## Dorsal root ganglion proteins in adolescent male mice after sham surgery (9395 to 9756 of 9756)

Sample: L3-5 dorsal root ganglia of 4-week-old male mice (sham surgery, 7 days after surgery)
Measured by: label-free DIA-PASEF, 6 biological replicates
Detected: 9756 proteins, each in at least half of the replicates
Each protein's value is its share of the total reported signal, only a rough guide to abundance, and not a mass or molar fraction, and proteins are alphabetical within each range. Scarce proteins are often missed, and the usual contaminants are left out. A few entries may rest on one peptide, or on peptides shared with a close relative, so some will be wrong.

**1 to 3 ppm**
Abhd15 (Protein ABHD15); Acmsd (2-amino-3-carboxymuconate-6-semialdehyde decarboxylase); Adamts5 (A disintegrin and metalloproteinase with thrombospondin motifs 5); Adcy4 (Adenylate cyclase type 4); Adcy7 (Adenylate cyclase type 7); Adnp2 (Activity-dependent neuroprotector homeobox protein 2); Agap2 (Arf-GAP with GTPase, ANK repeat and PH domain-containing protein 2); Ahsp (Alpha-hemoglobin-stabilizing protein); Akap5 (A-kinase anchor protein 5); Amh (Muellerian-inhibiting factor); Ankrd10 (Ankyrin repeat domain-containing protein 10); Ankrd11 (Ankyrin repeat domain-containing protein 11); Ankrd34b (Ankyrin repeat domain-containing protein 34B); Ankrd34c (Ankyrin repeat domain-containing protein 34C); Ankrd54 (Ankyrin repeat domain-containing protein 54); Anks3 (Ankyrin repeat and SAM domain-containing protein 3); Apcdd1 (Protein APCDD1); Arhgef5 (Rho guanine nucleotide exchange factor 5); Arid5b (AT-rich interactive domain-containing protein 5B); Arl11 (ADP-ribosylation factor-like protein 11); Arl4a (ADP-ribosylation factor-like protein 4A); Armc5 (Armadillo repeat-containing protein 5); Arv1 (Protein ARV1).
Asb13 (Ankyrin repeat and SOCS box protein 13); Ash1l (Histone-lysine N-methyltransferase ASH1L); Asic2 (Acid-sensing ion channel 2); Asxl2 (Putative Polycomb group protein ASXL2); Atg4d (Cysteine protease ATG4D); Baz1a (Bromodomain adjacent to zinc finger domain protein 1A); Bend3 (BEN domain-containing protein 3); Bhlhe41 (Class E basic helix-loop-helix protein 41); Bmp7 (Bone morphogenetic protein 7); Bmpr1b (Bone morphogenetic protein receptor type-1B); Boc (Brother of CDO); C1ql4 (Complement C1q-like protein 4); Capn8 (Calpain-8); Card9 (Caspase recruitment domain-containing protein 9); Ccnd3 (G1/S-specific cyclin-D3); Ccsap (Centriole, cilia and spindle-associated protein); Cd276 (CD276 antigen); Cdc42se1 (CDC42 small effector protein 1); Ceacam2 (Cell adhesion molecule CEACAM2); Celsr1 (Cadherin EGF LAG seven-pass G-type receptor 1); Cep20 (Centrosomal protein 20); Cep63 (Centrosomal protein of 63 kDa); Cflar (CASP8 and FADD-like apoptosis regulator).
Clca3a1 (Calcium-activated chloride channel regulator 3A-1); Cmtm7 (CKLF-like MARVEL transmembrane domain-containing protein 7); Cnot6 (CCR4-NOT transcription complex subunit 6); Cntn3 (Contactin-3); Col11a2 (Collagen alpha-2(XI) chain); Cracr2b (EF-hand calcium-binding domain-containing protein 4A); Crybb3 (Beta-crystallin B3); Cuzd1 (CUB and zona pellucida-like domain-containing protein 1); Cx3cl1 (Fractalkine); Dbh (Dopamine beta-hydroxylase); Dbndd1 (Dysbindin domain-containing protein 1); Dcaf12 (DDB1- and CUL4-associated factor 12); Ddit4 (DNA damage-inducible transcript 4 protein); Det1 (DET1 homolog); Dlgap3 (Disks large-associated protein 3); Dnajc12 (DnaJ homolog subfamily C member 12); Dpf3 (Zinc finger protein DPF3); Drgx (Dorsal root ganglia homeobox protein); Dusp19 (Dual specificity protein phosphatase 19); Efs (Embryonal Fyn-associated substrate); Elf1 (ETS-related transcription factor Elf-1); Elovl2 (Very long chain fatty acid elongase 2); Entpd7 (Ectonucleoside triphosphate diphosphohydrolase 7).
Entr1 (Endosome-associated-trafficking regulator 1); Esr1 (Estrogen receptor); Fam193b (Protein FAM193B); Fas (Tumor necrosis factor receptor superfamily member 6); Fastkd1 (FAST kinase domain-containing protein 1, mitochondrial); Fat4 (Protocadherin Fat 4); Fbxo33 (F-box only protein 33); Fbxw2 (F-box/WD repeat-containing protein 2); Fbxw7 (F-box/WD repeat-containing protein 7); Fem1c (Protein fem-1 homolog C); Fgd3 (FYVE, RhoGEF and PH domain-containing protein 3); Fgl1 (Fibrinogen-like protein 1); Flvcr2 (Choline/ethanolamine transporter FLVCR2); Folr1 (Folate receptor alpha); Foxd2 (Forkhead box protein D2); Frem2 (FRAS1-related extracellular matrix protein 2); Frmd4b (FERM domain-containing protein 4B); Fst (Follistatin); Fstl5 (Follistatin-related protein 5); Fxyd5 (FXYD domain-containing ion transport regulator 5); Fzd3 (Frizzled-3); Fzd8 (Frizzled-8); Gabra3 (Gamma-aminobutyric acid receptor subunit alpha-3).
Gabrg2 (Gamma-aminobutyric acid receptor subunit gamma-2); Gal (Galanin peptides); Gal3st1 (Galactosylceramide sulfotransferase); Galnt6 (Polypeptide N-acetylgalactosaminyltransferase 6); Gemin8 (Gem-associated protein 8); Ggt1 (Glutathione hydrolase 1 proenzyme); Gimap3/Gimap5 (GTPase IMAP family member 3); Glyat (Glycine N-acyltransferase); Gpr151 (G-protein coupled receptor 151 protein); Gpsm3 (G-protein-signaling modulator 3); Gramd2b (GRAM domain-containing protein 2B); Gstm6 (Glutathione S-transferase Mu 6); H2-T23 (H-2 class I histocompatibility antigen, D-37 alpha chain); Has1 (Hyaluronan synthase 1); Hbp1 (HMG box-containing protein 1); Hdac7 (Histone deacetylase 7); Hemk1 (MTRF1L release factor glutamine methyltransferase); Hoxd8 (Homeobox protein Hox-D8); Hpgd (15-hydroxyprostaglandin dehydrogenase [NAD(+)]); Hps4 (BLOC-3 complex member HPS4); Htr3b (5-hydroxytryptamine receptor 3B); Ifnar1 (Interferon alpha/beta receptor 1); Igfbp2 (Insulin-like growth factor-binding protein 2).
Iglc2/Iglc3 (Ig lambda-2 chain C region); Igsf10 (Immunoglobulin superfamily member 10); Immp1l (Mitochondrial inner membrane protease subunit 1); Ip6k2 (Inositol hexakisphosphate kinase 2); Iqcj-Schip1/Schip1 (IQCJ-SCHIP1 readthrough transcript protein); Iyd (Iodotyrosine deiodinase 1); Jade1 (Protein Jade-1); Kat6a (Histone acetyltransferase KAT6A); Kcna3 (Potassium voltage-gated channel subfamily A member 3); Kcnc4 (Voltage-gated potassium channel KCNC4); Kcnn2/Kcnn3 (Small conductance calcium-activated potassium channel protein 2); Kcnq3 (Potassium voltage-gated channel subfamily KQT member 3); Kcnq5 (Potassium voltage-gated channel subfamily KQT member 5); Kdm4c (Lysine-specific demethylase 4C); Klf3 (Krueppel-like factor 3); Klhdc9 (Kelch domain-containing protein 9); Klhl2/Klhl3 (Kelch-like protein 2); Klhl24 (Kelch-like protein 24); Klrb1a (Killer cell lectin-like receptor subfamily B member 1A); Krt19 (Keratin, type I cytoskeletal 19); Lig4 (DNA ligase 4); Lin54 (Protein lin-54 homolog); Lix1 (Protein limb expression 1 homolog).
Lix1l (LIX1-like protein); Lmo4 (LIM domain transcription factor LMO4); Lrfn4 (Leucine-rich repeat and fibronectin type-III domain-containing protein 4); Lrrc32 (Transforming growth factor beta activator LRRC32); Lrrc75b (Leucine-rich repeat-containing protein 75B); Lsm11 (U7 snRNA-associated Sm-like protein LSm11); Ltbp2 (Latent-transforming growth factor beta-binding protein 2); Ly6a (Lymphocyte antigen 6A-2/6E-1); Ly6c2 (Lymphocyte antigen 6C2); Lyrm2 (LYR motif-containing protein 2); Manbal (Protein MANBAL); Map3k12/Map3k15/Map3k5/… (Mitogen-activated protein kinase kinase kinase 12); Mbip (MAP3K12-binding inhibitory protein 1); Med19 (Mediator of RNA polymerase II transcription subunit 19); Met (Hepatocyte growth factor receptor); Mettl22 (Methyltransferase-like protein 22); Mfsd14b (Hippocampus abundant transcript-like protein 1); Mlxip (MLX-interacting protein); Mmp19 (Matrix metalloproteinase-19); Mnda; Moxd1 (DBH-like monooxygenase protein 1); Mpg (DNA-3-methyladenine glycosylase); Msl2 (E3 ubiquitin-protein ligase MSL2).
Mst1 (Hepatocyte growth factor-like protein); Mybl2 (Myb-related protein B); Naa60 (N-alpha-acetyltransferase 60); Naf1 (H/ACA ribonucleoprotein complex non-core subunit NAF1); Nalcn (Sodium leak channel NALCN); Nap1l2 (Nucleosome assembly protein 1-like 2); Ncapd3 (Condensin-2 complex subunit D3); Ncoa6 (Nuclear receptor coactivator 6); Ndufa4l2 (NADH dehydrogenase [ubiquinone] 1 alpha subcomplex subunit 4-like 2); Nectin3 (Nectin-3); Nedd9 (Enhancer of filamentation 1); Nfkbie (NF-kappa-B inhibitor epsilon); Ngrn (Neugrin); Nhlrc1 (E3 ubiquitin-protein ligase NHLRC1); Ninj1 (Ninjurin-1); Nlrp9b (NACHT, LRR and PYD domains-containing protein 9B); Nmb (Neuromedin-B); Nmes1 (Normal mucosa of esophagus-specific gene 1 protein); Npr3 (Atrial natriuretic peptide receptor 3); Npy1r (Neuropeptide Y receptor type 1); Nr1h2 (Oxysterols receptor LXR-beta); Nr2f6 (Nuclear receptor subfamily 2 group F member 6); Nsun5 (28S rRNA (cytosine-C(5))-methyltransferase).
Nthl1 (Endonuclease III-like protein 1); Nwd1 (NACHT domain- and WD repeat-containing protein 1); Ofd1 (Centriole and centriolar satellite protein OFD1); Ogg1 (N-glycosylase/DNA lyase); Orai3 (Protein orai-3); Orc3 (Origin recognition complex subunit 3); P3h2 (Prolyl 3-hydroxylase 2); Paqr3 (Progestin and adipoQ receptor family member 3); Paqr7 (Membrane progestin receptor alpha); Pcnx4 (Pecanex-like protein 4); Pde8b (High affinity cAMP-specific and IBMX-insensitive 3',5'-cyclic phosphodiesterase 8B); Pear1 (Platelet endothelial aggregation receptor 1); Pinx1 (PIN2/TERF1-interacting telomerase inhibitor 1); Pip5kl1 (Phosphatidylinositol 4-phosphate 5-kinase-like protein 1); Pla2g3 (Group 3 secretory phospholipase A2); Plaur (Urokinase plasminogen activator surface receptor); Plekhh2 (Pleckstrin homology domain-containing family H member 2); Plekhj1 (Pleckstrin homology domain-containing family J member 1); Plekhm1 (Pleckstrin homology domain-containing family M member 1); Pms2 (Mismatch repair endonuclease PMS2); Pnck (Calcium/calmodulin-dependent protein kinase type 1B); Podxl2 (Podocalyxin-like protein 2); Prag1 (Inactive tyrosine-protein kinase PRAG1).
Prkag3 (5'-AMP-activated protein kinase subunit gamma-3); Prkd3 (Serine/threonine-protein kinase D3); Prkn (E3 ubiquitin-protein ligase parkin); Prrt3 (Proline-rich transmembrane protein 3); Pyroxd2 (Pyridine nucleotide-disulfide oxidoreductase domain-containing protein 2); Qser1 (Glutamine and serine-rich protein 1); Rab40c (Ras-related protein Rab-40C); Rab7b (Ras-related protein Rab-7b); Ralgds (Ral guanine nucleotide dissociation stimulator); Ralgps1 (Ras-specific guanine nucleotide-releasing factor RalGPS1); Rangrf (Ran guanine nucleotide release factor); Rassf1 (Ras association domain-containing protein 1); Rell2 (RELT-like protein 2); Repin1 (DNA-binding protein REPIN1); Rexo1 (RNA exonuclease 1 homolog); Rhbdd3 (Rhomboid domain-containing protein 3); Rilpl2 (RILP-like protein 2); Ripor2 (Rho family-interacting cell polarization regulator 2); Rnf19a (E3 ubiquitin-protein ligase RNF19A); Rnf26 (E3 ubiquitin-protein ligase RNF26); Rnft2 (RING finger and transmembrane domain-containing protein 2); Ros1 (Proto-oncogene tyrosine-protein kinase ROS); Rpp14 (Ribonuclease P protein subunit p14).
Rreb1 (Ras-responsive element-binding protein 1); Rtp4 (Receptor-transporting protein 4); Rwdd2a (RWD domain-containing protein 2A); Sac3d1 (SAC3 domain-containing protein 1); Samd15 (Sterile alpha motif domain-containing protein 15); Saysd1 (SAYSvFN domain-containing protein 1); Sbno2 (Protein strawberry notch homolog 2); Sec1 (Galactoside 2-alpha-L-fucosyltransferase Sec1); Sema6a (Semaphorin-6A); Sergef (Secretion-regulating guanine nucleotide exchange factor); Shank2 (SH3 and multiple ankyrin repeat domains protein 2); Shd (SH2 domain-containing adapter protein D); Sigirr (Single Ig IL-1-related receptor); Slc10a7 (Sodium/bile acid cotransporter 7); Slc15a2 (Solute carrier family 15 member 2); Slc19a2 (Thiamine transporter 1); Slc1a1 (Excitatory amino acid transporter 3); Slc26a6 (Solute carrier family 26 member 6); Slc30a4 (Probable proton-coupled zinc antiporter SLC30A4); Slc31a2 (Protein SLC31A2); Slc45a4 (Solute carrier family 45 member 4); Slc6a12 (Sodium- and chloride-dependent betaine transporter); Slc6a4 (Sodium-dependent serotonin transporter).
Smad3 (Mothers against decapentaplegic homolog 3); Smpx (Small muscular protein); Snrnp48 (U11/U12 small nuclear ribonucleoprotein 48 kDa protein); Snrpn (Small nuclear ribonucleoprotein-associated protein N); Sox13 (Transcription factor SOX-13); Sox6 (Transcription factor SOX-6); Spag1 (Sperm-associated antigen 1); Spring1 (SREBP regulating gene protein); Stard8 (StAR-related lipid transfer protein 8); Stimate (Store-operated calcium entry regulator STIMATE); Stk17b (Serine/threonine-protein kinase 17B); Susd6 (Sushi domain-containing protein 6); Suz12 (Polycomb protein Suz12); Svop (Synaptic vesicle 2-related protein); Syt12 (Synaptotagmin-12); Taf13 (Transcription initiation factor TFIID subunit 13); Tank (TRAF family member-associated NF-kappa-B activator); Tcea2 (Transcription elongation factor A protein 2); Tead3 (Transcriptional enhancer factor TEF-5); Tenm1/Tenm4 (Teneurin-1); Tgfb1 (Transforming growth factor beta-1 proprotein); Tgfb2 (Transforming growth factor beta-2 proprotein); Thap4 (Peroxynitrite isomerase THAP4).
Themis2 (Protein THEMIS2); Tlnrd1 (Talin rod domain-containing protein 1); Tlr7 (Toll-like receptor 7); Tmeff2 (Tomoregulin-2); Tmem131l (Transmembrane protein 131-like); Tmem184c (Transmembrane protein 184C); Tmem39b (Transmembrane protein 39B); Tnfaip1 (BTB/POZ domain-containing adapter for CUL3-mediated RhoA degradation protein 2); Tnrc6c (Trinucleotide repeat-containing gene 6C protein); Traf1 (TNF receptor-associated factor 1); Trcg1 (Taste receptor cell protein 1); Trdmt1 (tRNA (cytosine(38)-C(5))-methyltransferase); Trerf1 (Transcriptional-regulating factor 1); Trim37 (E3 ubiquitin-protein ligase TRIM37); Trps1 (Zinc finger transcription factor Trps1); Tshz2 (Teashirt homolog 2); Tspyl2 (Testis-specific Y-encoded-like protein 2); Tstd2 (Thiosulfate sulfurtransferase/rhodanese-like domain-containing protein 2); Tulp4 (Tubby-related protein 4); Tut4 (Terminal uridylyltransferase 4); Unc13d (Protein unc-13 homolog D); Vwa5b2 (von Willebrand factor A domain-containing protein 5B2); Wbp1l (WW domain binding protein 1-like).
Wwtr1 (WW domain-containing transcription regulator protein 1); Zbtb33 (Transcriptional regulator Kaiso); Zbtb45 (Zinc finger and BTB domain-containing protein 45); Zcchc4 (rRNA N(6)-adenosine-methyltransferase ZCCHC4); Zdhhc1 (Palmitoyltransferase ZDHHC1); Zdhhc18 (Palmitoyltransferase ZDHHC18); Zfhx2 (Zinc finger homeobox protein 2); Zfp82 (Zinc finger protein 82); Zkscan3 (Zinc finger protein with KRAB and SCAN domains 3); Znf516 (Zinc finger protein 516); Znf629 (Zinc finger protein 629); Znf76 (Zinc finger protein 76); Znhit1 (Zinc finger HIT domain-containing protein 1).

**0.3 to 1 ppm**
Aasdh (Beta-alanine-activating enzyme); Alkbh2 (DNA oxidative demethylase ALKBH2); B4galt7 (Beta-1,4-galactosyltransferase 7); Bace2 (Beta-secretase 2); Cdk18 (Cyclin-dependent kinase 18); Cetn4 (Centrin-4); Chrm2 (Muscarinic acetylcholine receptor M2); Cntn4 (Contactin-4); Efna5 (Ephrin-A5); Eme2 (Structure-specific endonuclease subunit EME2); F7 (Coagulation factor VII); Fam184b (Protein FAM184B); Gabrb3 (Gamma-aminobutyric acid receptor subunit beta-3); Gimap6 (GTPase IMAP family member 6); Gins3 (DNA replication complex GINS protein PSF3); Gpr35 (G-protein coupled receptor 35); Gxylt2 (Glucoside xylosyltransferase 2); Htra4 (Serine protease HTRA4); Ino80b (INO80 complex subunit B); Kcnh5 (Voltage-gated delayed rectifier potassium channel KCNH5); Lad1 (Ladinin-1); Map6d1 (MAP6 domain-containing protein 1); Nhsl1 (NHS-like protein 1); Nsmf (NMDA receptor synaptonuclear signaling and neuronal migration factor); Onecut2 (One cut domain family member 2); Padi4 (Protein-arginine deiminase type-4); Pcdh19 (Protocadherin-19); Phf23 (PHD finger protein 23).
Polr1h (DNA-directed RNA polymerase I subunit RPA12); Prdm8 (PR domain zinc finger protein 8); Rasl11b (Ras-like protein family member 11B); Rbm43 (RNA-binding protein 43); Rhpn1 (Rhophilin-1); Sall2 (Sal-like protein 2); Shisa2 (Protein shisa-2 homolog); Simc1 (SUMO-interacting motif-containing protein 1); Slc41a2 (Solute carrier family 41 member 2); Spsb1 (SPRY domain-containing SOCS box protein 1); Stab2 (Stabilin-2); Tatdn3 (Putative deoxyribonuclease TATDN3); Tceanc2 (Transcription elongation factor A N-terminal and central domain-containing protein 2); Tie1 (Tyrosine-protein kinase receptor Tie-1); Tlr2 (Toll-like receptor 2); Tmem145 (Transmembrane protein 145); Trpv4 (Transient receptor potential cation channel subfamily V member 4); Ubn1 (Ubinuclein-1); Ucp2/Ucp3 (Dicarboxylate carrier UCP2); Vgll4 (Transcription cofactor vestigial-like protein 4); Yaf2 (YY1-associated factor 2); Zmat1 (Zinc finger matrin-type protein 1).